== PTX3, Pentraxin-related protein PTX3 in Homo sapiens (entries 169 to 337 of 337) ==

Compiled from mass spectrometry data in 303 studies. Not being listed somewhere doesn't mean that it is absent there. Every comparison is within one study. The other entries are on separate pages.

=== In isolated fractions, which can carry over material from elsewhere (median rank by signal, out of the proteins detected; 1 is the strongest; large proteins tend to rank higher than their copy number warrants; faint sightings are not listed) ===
• IMR-90 cells, culture medium [rank 65 of 270 (1 study)]
• fibroblasts, culture medium [rank 130 of 970 (2 studies, 76 to 180)]
• MDA-MB-231 cells, culture medium [rank 220 of 2700 (3 studies, 190 to 430)]
• 3D bone model, culture medium [rank 210 of 2300 (1 study)]
• PANC-1 cells, culture medium [rank 180 of 1600 (3 studies, 98 to 340)]
• J82 cells, extracellular matrix [rank 93 of 430 (1 study)]
• RPE-1 cells, culture medium [rank 96 of 410 (1 study)]
• HUVEC, extracellular matrix deposit [rank 220 of 1700 (1 study)]
• AC16 cells, extracellular vesicles [rank 250 of 2000 (1 study)]
• iPSC-derived cardiac fibroblast matrix, decellularized extracellular matrix [rank 430 of 5700 (1 study)]
• cancer-associated fibroblasts, culture medium [rank 370 of 4100 (1 study)]
• bone marrow mesenchymal stem cells, culture medium [rank 160 of 760 (2 studies, 160 to 170)]
• ascites, extracellular vesicles [rank 250 of 1600 (2 studies, 110 to 390)]
• mesenchymal stem cells, culture medium [rank 220 of 950 (1 study)]
• LN-308 cells, culture medium [rank 270 of 1100 (1 study)]
• pancreatic cancer cell lines, culture medium [rank 470 of 2900 (2 studies, 340 to 590)]
• SW1573 cells, culture medium [rank 280 of 970 (1 study)]
• brain microvascular endothelial cells, extracellular vesicles (Homo sapiens with Escherichia coli) [rank 310 of 1200 (1 study)]
• HEK293T cells, extracellular vesicles [rank 420 of 2100 (2 studies)]
• dermal fibroblasts, extracellular matrix [rank 340 of 1400 (1 study)]
• iPSC-derived astrocytes, culture medium [rank 510 of 3100 (1 study)]
• myotubes, culture medium [rank 500 of 2500 (1 study)]
• pancreatic stellate cells, cell surface [rank 420 of 1800 (1 study)]
• MIA PaCa-2 cells, cell surface [rank 400 of 1300 (1 study)]
• glioblastoma cells, culture medium [rank 550 of 2400 (1 study)]
• lung cancer cell lines, culture medium [rank 760 of 4100 (1 study)]
• engineered vascular tissue, ECM-enriched extract (guanidine) [rank 1200 of 7800 (1 study)]
• PANC-1 cells, extracellular vesicles [rank 690 of 2500 (1 study)]
• engineered vascular tissue, soluble extract [rank 1400 of 8100 (1 study)]
• colorectal cancer cell lines, culture medium [rank 990 of 4100 (1 study)]
• IMR-90 cells, soluble fraction [rank 2100 of 7100 (1 study)]

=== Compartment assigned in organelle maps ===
• endoplasmic reticulum (UniProt gives secreted) [MRC-5 cells, fibroblasts]
• plasma membrane [SGBS adipocytes, SGBS preadipocytes]

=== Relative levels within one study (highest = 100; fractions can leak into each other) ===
• pleura cancer cell lines 100, thyroid cancer cells 65, central nervous system cancer cell lines 27, ovary cancer cell lines 10, down to large intestine cancer cell lines 4
• HCC1187 cells 100, HCC1569 cells 65, BT-549 cells 48, HCC1937 cells 40, down to MCF7 cells 16
• MDA-MB-157 cells 100, CAL-51 cells 61, HCC38 cells 25, SUM149PT cells 21, down to T47D cells 6
• hepatic stellate cells 100, liver sinusoidal endothelial cells 91, Kupffer cells 13
• MDA-MB-231 cells extracellular vesicles 100, MCF7 cells extracellular vesicles 3, ZR-75 cells extracellular vesicles 3, MDA-MB-453 cells extracellular vesicles 2
• HUVEC 100, iPSC-derived endothelial cells 40, induced pluripotent stem cells 4
• PH5CH hepatocytes 100, HLE cells 51, HLF cells 42, SNU-182 cells 35, down to SNU-387 cells 25
• cancer-associated fibroblasts culture medium 100, pancreatic cancer cell lines culture medium 73, lung cancer cell lines culture medium 57, colorectal cancer cell lines culture medium 48
• PH5CH cells 100, PH5CM-LTb1 cells 63, HLE cells 51, HLF cells 42, down to SNU-387 cells 25
• NCI-H23 cells culture medium 100, NCI-H1437 cells culture medium 3, NCI-H1975 cells culture medium 3
• fractions of MDA-MB-231 cells: small extracellular vesicles 100, large extracellular vesicles 15, motile vesicles 9, blebbisomes 7

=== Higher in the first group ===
• human A673 Ewing sarcoma cells with doxycycline-inducible EWSR1-FLI1 shRNA | doxycycline-induced EWSR1-FLI1 knockdown vs untreated | 7.9-fold (n=3)
• extracellular vesicles isolated from human amniotic fluid | term vs second trimester gestation | 2-fold (n=6)
• differentiated polarized monolayers of human ARPE-19 cells | LPS (24 h) vs untreated | 2.5-fold (n=3)
• culture medium of human articular cartilage explants | inflammatory cytokines (TNF-alpha, IL-6, sIL-6R) vs untreated | 67-fold (n=3, technical repeats)
• culture medium of human articular cartilage explants | cytokines plus injury vs untreated | 13-fold (n=3, technical repeats)
• primary human brain astrocytes cultured from healthy cortical tissue | SARS-CoV-2 infection vs mock | 1.8-fold (n=3)
• primary human brain astrocytes cultured from healthy cortical tissue | HIV-1 and SARS-CoV-2 co-infection vs mock | 2-fold (n=3)
• high-abundance-protein-depleted serum from adult humans | COVID-19 patients vs healthy controls | 1.6-fold (n=7)
• serum of patients undergoing elective major surgery | first postoperative day vs before surgery | 4.3-fold (n=20)
• human bone marrow-derived mesenchymal stromal cells expanded in culture | adipogenic differentiation (14 days) vs undifferentiated | 13-fold (n=5)
• extracellular vesicles from conditioned medium of human bone marrow mesenchymal stromal cells vs extracellular vesicles prepared from unconditioned platelet lysate-supplemented culture medium | active MSC-EV preparations vs platelet lysate EV control | 30-fold (n=3)
• primary human brain microvascular endothelial cells | paraquat (100 µM, 24 h) vs untreated | 2.7-fold (n=3)
• cerebrospinal fluid from human patients | subarachnoid hemorrhage vs control | 2.6-fold (n=4)
• primary human coronary artery endothelial cells cultured for 7 days | 1% O2 vs 20% O2 for 7 days | 1.7-fold (n=5)
• human CRL-1620 brain cancer cells | Plasmax vs DMEM culture medium | quantified only in Plasmax (n=3)
• extracellular matrix purified from cultured human dermal fibroblasts with inducible shRNA, treated with sorbitol | doxycycline-induced anti-PRSS35 shRNA vs anti-PRSS35 shRNA without doxycycline (DMSO) | 4.9-fold (n=3)
• normal human dermal fibroblasts cultured in vitro | conversion into adipocyte-like cells vs non-converted fibroblasts | 29-fold (n=6)
• embryoid bodies differentiated from human H9 embryonic stem cells vs human H9 embryonic stem cells | embryoid body differentiation vs undifferentiated stem cells | 1.8-fold (n=3)
• subcellular fractions of human fibroblast cells | Sendai virus infection vs uninfected | 2.3-fold (n=3)
• human fibroblast cells | Sendai virus (4 h) vs uninfected | 2-fold (n=2)
• human fibroblast cells | Sendai virus (6 h) vs uninfected | 4.4-fold (n=2)
• human fibroblast cells | Sendai virus (8 h) vs uninfected | 6.1-fold (n=2)
• conditioned medium of patient-derived human glioblastoma cell lines MGG4, MGG6 and MGG8 | differentiated glioma cells vs glioma stem-like cells | 36-fold (n=3)
• human HFFF-TERT fibroblasts | MG132 (from 2 h after infection) vs no MG132, in vaccinia virus infection at 12 h | 1.6-fold (n=3)
• human HFFF-TERT telomerase-immortalised foreskin fibroblasts | MVA infection with cytosine arabinoside (18 h) vs mock-infected | 1.6-fold (n=2)
• human HT-1080 cells | NCGC-6782 (1 µM, 24 h) vs DMSO | 1.8-fold (n=4)
• human HT-1080 cells | PSTK knockout vs wild type | 2.4-fold (n=5)
• NP-40-insoluble fraction of human IMR90 lung fibroblasts | replicative senescent vs proliferative | 1.5-fold (n=4)
• proliferative early-passage human IMR90 lung fibroblasts | serum starvation (0.01% FBS, 1 day) vs complete medium | 3.3-fold (n=3)
• human iPSC-derived cells carrying doxycycline-inducible NGN2, cultured feeder-free | day 14 of neuronal induction vs undifferentiated iPSCs | quantified only in Day 14 neurons (n=3)
• infrarenal abdominal aorta tissue from human adults | aneurysm tissue without thrombus vs control aorta | 5.1-fold (n=5)
• human iPSC-derived endothelial cells vs human induced pluripotent stem cells | iPSC-derived endothelial cells (day 21) vs undifferentiated iPSCs | 9.7-fold (n=3)
• human JMSU1 bladder cancer cells | erdafitinib-resistant vs parental | 1.6-fold (n=3)
• human MDA-MB-231 breast cancer cells | palbociclib (7 days) vs DMSO, in serum-containing medium | 2.8-fold (n=2)
• human MDA-MB-231 breast cancer cells | palbociclib (7 days) vs DMSO, serum-free medium for the last 24 h | 1.9-fold (n=3)
• serum-free culture medium of human MDA-MB-231 breast cancer cells | palbociclib (7 days) vs DMSO | 2-fold (n=3)
• human MDA-MB-231 breast cancer cells | Melbourne Medium vs conventional DMEM, both in 2D culture | 4.9-fold (n=4)
• human MDA-MB-231 triple-negative breast cancer cells | TR-57 (150 nM, 48 h) vs DMSO vehicle | 1.9-fold (n=11)
• human MDA-MB-231 breast cancer cells | WEHI-092 (10 µM, 24 h) vs DMSO | 1.5-fold (n=5)
• human MDA-MB-231 breast cancer cells | WEHI-092 (24 h) vs DMSO | 1.5-fold (n=5)
• human mesenchymal stem cells during induced adipogenic differentiation | day 2 vs day 0 of adipogenic induction, no inhibitor | 3.9-fold (n=3)
• human MHH-ES-1 Ewing sarcoma cells with doxycycline-inducible EWSR1-FLI1 shRNA | doxycycline-induced EWSR1-FLI1 knockdown vs untreated | 4.7-fold (n=3)
• human MiaPaCa-2 pancreatic cancer cells | FT709 (10 µM, 24 h) vs DMSO | 1.8-fold (n=6)
• human MiaPaCa-2 pancreatic cancer cells | WEHI-092 (10 µM, 24 h) vs DMSO | 2.2-fold (n=5)
• human PC3 cells | compound T (48 h) vs DMSO | 5.3-fold (n=3)
• human RD-ES Ewing sarcoma cells with doxycycline-inducible EWSR1-FLI1 shRNA | doxycycline-induced EWSR1-FLI1 knockdown vs untreated | 4-fold (n=3)
• in vitro differentiated human SGBS adipocytes | 10 µM TBBPA vs DMSO (8 days) | 4.7-fold (n=4)
• in vitro differentiated human SGBS adipocytes | 10 µM TCBPA vs DMSO (8 days) | 2.8-fold (n=4)
• skin biopsies of human volunteers | skin incision vs contralateral non-incised skin | 2.2-fold (n=21)
• full-thickness skin biopsies from leg wounds of healthy older adults | 2 days after wounding vs 1 day after wounding | 1.8-fold (n=14)
• sonicate fluid from arthroplasty components removed at revision surgery from people | periprosthetic joint infection vs non-infectious arthroplasty failure | 2.6-fold (n=24)
• human T24 bladder cancer cells | 300 nM violacein (24 h) vs DMSO vehicle | 3.5-fold (n=5)
• PMA-differentiated human THP-1 macrophages | MVA infection with cytosine arabinoside (12 h) vs mock-infected (12 h) | 1.7-fold (n=2)
• secretome (serum-free conditioned medium) of PMA-differentiated human THP-1 macrophages | M1 polarization (LPS + IFN-γ, 24 h) vs resting M0, serglycin knockout cells | quantified only in KO M1 (n=3)
• urine of adult people | CKD stage 3 vs healthy controls | 2.9-fold (n=6)
• urine of adult people | CKD stage 5 vs healthy controls | 2.8-fold (n=6)

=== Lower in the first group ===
• human 1BR3-hTERT immortalized fibroblasts | 6 Gy irradiation (48 h) vs untreated, in PBRM1 knockout cells | 1.9-fold (n=2)
• serum from human adults depleted of abundant proteins | 4 months after COVID-19 vs acute phase | quantified only in Acute COVID-19 (n=16)
• concentrated conditioned medium of human bone marrow-derived multipotent stromal cells cultured in serum-free medium | CHIR99021 vs untreated | 2.2-fold (n=4)
• concentrated conditioned medium of human bone marrow-derived multipotent stromal cells cultured in serum-free medium | CHIR99021 plus IFN-gamma vs untreated | 2-fold (n=4)
• concentrated conditioned medium of human bone marrow-derived multipotent stromal cells cultured in serum-free medium | CHIR99021 plus IFN-gamma vs IFN-gamma alone | 1.6-fold (n=4)
• surgically resected breast tissue from patients with triple-negative breast cancer | triple-negative breast tumor vs matched adjacent non-tumor tissue | 7.7-fold (n=9)
• conditioned basal media from primary human coronary artery smooth muscle cells | wild-type anastellin (30 µM, 24 h) vs untreated | 26-fold (n=3)
• conditioned basal media from primary human coronary artery smooth muscle cells | L37AY40A mutant anastellin (30 µM, 24 h) vs untreated | 1.7-fold (n=3)
• CT5-3hTERT cancer-associated fibroblast spheroids | everolimus vs DMSO | 4.8-fold (n=3)
• CT5-3hTERT cancer-associated fibroblast spheroids | omipalisib vs DMSO | 3.8-fold (n=3)
• cultured human cells (FamC set) | Torin vs DMSO | 1.4-fold (n=4)
• secreted proteins in conditioned medium of cultured human cells | STM METTL3 inhibitor vs DMSO | 2-fold (n=4)
• cultured human dermal microvascular endothelial cells from foreskin | 100 µM vemurafenib vs DMSO control (1 h) | 1.4-fold (n=3)
• adipocytes differentiated in culture from stromal vascular fraction cells of human subcutaneous adipose tissue | rosiglitazone vs solvent control | 4.3-fold (n=7)
• microdissected parenchymal regions of pancreas from pancreatic ductal adenocarcinoma patients | neoplastic parenchyma vs histologically healthy acinar parenchyma | 4.4-fold (n=9)
• cytoplasmic fraction of primary human foreskin fibroblasts | HSV-1 RF (3 h) vs mock | 1.9-fold (n=3)
• human hTERT-RPE-1 cells synchronised with palbociclib | 15 h (M/early G1) vs 0 h after release from palbociclib arrest | 1.3-fold (n=2)
• proliferative early-passage human IMR90 lung fibroblasts | Inflachromene (5 days) vs untreated | 2.2-fold (n=3)
• proliferative early-passage human IMR90 lung fibroblasts | DMAG-17 (3 days) vs untreated | 4.8-fold (n=3)
• proliferative early-passage human IMR90 lung fibroblasts | hydrogen peroxide (2 h, lysed 24 h later) vs untreated | 1.7-fold (n=3)
• human induced pluripotent stem cells 201B7 vs human dermal fibroblasts HDF1388 in culture | iPSC 201B7 vs parental dermal fibroblasts | 20-fold (n=3)
• culture medium of human kidney PDGFRβ+ mesenchymal cells | TGF-β1 (24 h) vs untreated | 1.7-fold (n=3)
• culture medium of human kidney PDGFRβ+ mesenchymal cells | TGF-β1 (48 h) vs untreated | 2.2-fold (n=3)
• culture medium of human kidney PDGFRβ+ mesenchymal cells | TGF-β1 (72 h) vs untreated | 2.1-fold (n=3)
• culture medium of human kidney PDGFRβ+ mesenchymal cells | TGF-β1 (96 h) vs untreated | 2.1-fold (n=3)
• immortalized human KM155C25 skeletal muscle satellite cells | differentiation day 1 (24 h) vs proliferating myoblasts (day -1) | 3.3-fold (n=3)
• immortalized human KM155C25 skeletal muscle satellite cells | differentiation day 2 (48 h) vs proliferating myoblasts (day -1) | 3.5-fold (n=3)
• immortalized human KM155C25 skeletal muscle satellite cells | differentiation day 3 (72 h) vs proliferating myoblasts (day -1) | 3.4-fold (n=3)
• immortalized human KM155C25 skeletal muscle satellite cells | differentiation day 4 (96 h) vs proliferating myoblasts (day -1) | 3.1-fold (n=3)
• fresh-frozen tumour tissue from patients with liver or bile duct cancers | hepatocellular carcinoma vs intrahepatic cholangiocarcinoma on normal liver | 10-fold (n=6)
• conditioned medium of human LX-2 hepatic stellate cell line | TGF-β1 vs untreated | 9.4-fold (n=4)
• human MDA-MB-231 triple-negative breast cancer cells | radioresistant vs parental (radiosensitive) | 2.7-fold (n=3)
• human MDA-MB-231BR breast cancer cells | Plasmax vs DMEM culture medium | quantified only in DMEM (n=3)
• primary human myotubes differentiated in culture from skeletal muscle myoblasts in serum-free medium | IGF1 supplementation vs none, day 8 of differentiation | 2.9-fold (n=4)
• primary human myotubes differentiated in culture from skeletal muscle myoblasts in serum-free medium | IGF1 supplementation vs none, day 9 of differentiation | 2.6-fold (n=4)
• primary human myotubes differentiated in culture from skeletal muscle myoblasts in serum-free medium | IGF1 supplementation vs none, day 10 of differentiation | 2.9-fold (n=4)
• conditioned medium of human pancreatic stellate cells | SHP099 vs DMSO | 1.9-fold (n=3)
• conditioned medium of human pancreatic stellate cells | crenolanib vs PDGFB | 3.2-fold (n=3)
• bioprinted 3D vascularized placenta barrier tissue models made from primary human trophoblasts and stroma cells | late-stage vs early-stage model | 2.7-fold (n=3)
• human ReNcell neural stem cells differentiated into neurons | day 8 vs day 0 of neuronal induction, 2D culture | 1.7-fold (n=2)
• human ReNcell neural stem cells differentiated into neurons | day 18 vs day 0 of neuronal induction, 2D culture | 1.6-fold (n=2)
• human ReNcell neural stem cells differentiated into neurons | day 3 vs day 0 of neuronal induction, 3D culture | 2.1-fold (n=2)
• human ReNcell neural stem cells differentiated into neurons | day 8 vs day 0 of neuronal induction, 3D culture | 2.2-fold (n=2)
• human ReNcell neural stem cells differentiated into neurons | day 18 vs day 0 of neuronal induction, 3D culture | 2.8-fold (n=2)
• human RPE1 cells arrested in G1 with palbociclib | palbociclib 6 days vs 2 days | 2.6-fold (n=3)
• human RPE1 cells arrested in G1 with palbociclib | palbociclib alone (enlarged) vs palbociclib plus Torin1 for 6 days | 2.7-fold (n=3)
• human RPE1 cells arrested in G1 with palbociclib | enlarged cells vs contact-inhibited cells, both in palbociclib for 6 days | 3.6-fold (n=3)
• in vitro differentiated human SGBS adipocytes | rosiglitazone vs DMSO (4 days) | 2-fold (n=4)
• in vitro differentiated human SGBS adipocytes | rosiglitazone vs DMSO (8 days) | 2.1-fold (n=3)
• human SH-SY5Y neuroblastoma cells | differentiation for 10 days vs undifferentiated, wild type | 3.5-fold (n=3)
• culture supernatant of human U937 cells | IDN-6556 added to TNF plus Smac mimetic (3 h) | 3.4-fold (n=4)

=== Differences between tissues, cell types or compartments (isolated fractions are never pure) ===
• Homo sapiens ascites | EV-rich SEC fraction vs bulk protein SEC fraction | 46-fold higher (n=12)
• Homo sapiens | blood outgrowth endothelial cells vs umbilical vein endothelial cells, both untreated | 3.5-fold higher (n=3)
• Homo sapiens culture medium | CAF secretome vs colorectal cancer cell secretome | 2-fold higher (n=9)
• Homo sapiens cardiac progenitor cells extracellular vesicles | P1 subpopulation vs unfractionated bulk sEVs | 3-fold higher (n=4)
• small extracellular vesicles from human cardiac progenitor cell cultures, SEC-separated | P1 vs P2 subpopulation | 2.9-fold higher (n=4)
• small extracellular vesicles from human cardiac progenitor cell cultures, SEC-separated | P3 vs P2 subpopulation | 1.8-fold lower (n=4)
• FFPE IDH-wild-type glioblastoma tissue sections | red HAVOC partition vs bulk section | 1.6-fold lower (n=3)
• FFPE IDH-wild-type glioblastoma tissue sections | yellow vs red HAVOC partition | 1.7-fold higher (n=3)
• Homo sapiens | hepatic stellate cells vs hepatocytes | quantified only in Stellate cells (n=3)
• Homo sapiens | HepG2 cells vs PH5CH hepatocytes | quantified only in PH5CH (n=3)
• Homo sapiens | HLE cells vs PH5CH hepatocytes | 2-fold lower (n=3)
• Homo sapiens | HUVECs vs iPSCs | 18-fold higher (n=3)
• human heart tissue biopsies from patients undergoing mitral valve surgery | left atrium vs left ventricle | 2.6-fold higher (n=3)
• Homo sapiens | low-density vs normal-density neutrophils, both from G-CSF-treated donors | 5.1-fold lower (n=6)
• Homo sapiens extracellular vesicles | MDA-MB-231 exosomes vs MCF7 exosomes | 31-fold higher (n=4)
• extracellular vesicles from human MDA-MB-231 breast cancer cells | MoVes vs small EVs | 10-fold lower (n=3)
• serum-free conditioned medium of human MRC5 lung fibroblasts | extracellular vesicle fraction vs soluble factor fraction | 19-fold higher (n=5)
• Homo sapiens | whole adipose tissue vs stromal vascular fraction | 4.5-fold lower (n=7)